Elongation factor P (efp), Helicobacter pylori

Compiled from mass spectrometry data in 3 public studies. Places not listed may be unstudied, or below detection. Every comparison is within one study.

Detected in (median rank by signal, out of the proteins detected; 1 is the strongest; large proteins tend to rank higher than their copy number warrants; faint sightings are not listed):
  cultured cells | no. 88 of 1100 (3 studies, 37 to 100)

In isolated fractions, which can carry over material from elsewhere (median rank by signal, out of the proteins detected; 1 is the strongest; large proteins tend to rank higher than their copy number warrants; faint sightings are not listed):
  cultured cells, shaving supernatant | no. 38 of 800 (1 study)

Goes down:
  shaving supernatant of live Helicobacter pylori strain J99 cells; trypsin shaving vs no trypsin, 10 min, unfixed cells: 2x (n=4)
  shaving supernatant of live Helicobacter pylori strain J99 cells; trypsin shaving vs no trypsin, 20 min, unfixed cells: 1.7x (n=4)
  shaving supernatant of live Helicobacter pylori strain J99 cells; trypsin shaving vs no trypsin, 30 min, unfixed cells: 1.6x (n=4)